**Itfg1, T-cell immunomodulatory protein, Rattus norvegicus**

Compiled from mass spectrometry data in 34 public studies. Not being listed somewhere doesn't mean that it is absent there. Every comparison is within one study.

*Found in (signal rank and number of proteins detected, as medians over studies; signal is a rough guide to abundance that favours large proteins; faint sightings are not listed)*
neurointermediate lobe of pituitary — no. 1800 of 7400 (2 studies, 1500 to 2100)
cultured neuronal cells — no. 1700 of 6300 (1 study)
INS-1E cells — no. 2300 of 10000 (1 study)
Sertoli cells — no. 1500 of 4400 (1 study)
cortical neurons — no. 1600 of 4700 (1 study)
INS-1 cells — no. 1700 of 5000 (1 study)
INS-1 832/13 cells — no. 1400 of 3200 (1 study)
urine — no. 1100 of 1900 (1 study)
spinal cord — no. 1900 of 5500 (4 studies, 1300 to 4000)
cerebral cortex — no. 1900 of 3900 (1 study)
PC12 cells — no. 1900 of 3600 (1 study)
brain — no. 2000 of 3600 (2 studies, 1700 to 2300)
frontal cortex — no. 2900 of 6700 (1 study)
medial amygdala — no. 2500 of 4500 (1 study)
hippocampus — no. 3100 of 6800 (4 studies, 2000 to 3800)
submandibular gland — no. 2600 of 4700 (1 study)
lateral septum — no. 2600 of 3800 (1 study)
trigeminal ganglion — no. 2900 of 4800 (1 study)
spermatocytes — no. 2800 of 4300 (1 study)
heart — no. 3500 of 6500 (2 studies, 3200 to 3700)
cardiomyocytes — no. 3000 of 4700 (2 studies, 2500 to 3500)
medial prefrontal cortex — no. 2900 of 4500 (1 study)
bone marrow mesenchymal stromal cells — no. 5100 of 7300 (1 study)

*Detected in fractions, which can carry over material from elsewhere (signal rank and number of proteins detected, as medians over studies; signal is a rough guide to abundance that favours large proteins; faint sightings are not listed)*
brain, synaptic vesicles — no. 480 of 3200 (1 study)
INS-1E cells, nucleus — no. 1200 of 9300 (1 study)
INS-1E cells, membranes — no. 1700 of 9300 (1 study)

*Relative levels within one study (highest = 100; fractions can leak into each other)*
fractions of INS-1E cells: nucleus 100, membranes 33, whole 29, cytoplasm 2

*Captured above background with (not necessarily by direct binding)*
UV crosslinking vs no UV, after pacSph labelling, in streptavidin pull-downs of pacSph-labelled sphingolipid-protein complexes from Sgpl1-knockout rat Ins1E cells: 3.2× (n=4, technical repeats)

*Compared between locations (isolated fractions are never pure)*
cytoplasm vs total lysate, in Rattus norvegicus INS-1E cells: 14× lower (n=3)
nucleus vs total lysate, in Rattus norvegicus INS-1E cells: 3.2× higher (n=3)